# Hydrogen voltage-gated channel 1 (HVCN1), Sus scrofa [F1RNL6]

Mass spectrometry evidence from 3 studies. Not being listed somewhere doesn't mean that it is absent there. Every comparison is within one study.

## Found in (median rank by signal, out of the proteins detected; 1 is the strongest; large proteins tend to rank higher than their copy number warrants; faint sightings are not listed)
- sperm [no. 1200 of 1800 (1 study)]
- kidney [no. 2200 of 3300 (1 study)]
- proximal colon [no. 2300 of 3500 (1 study)]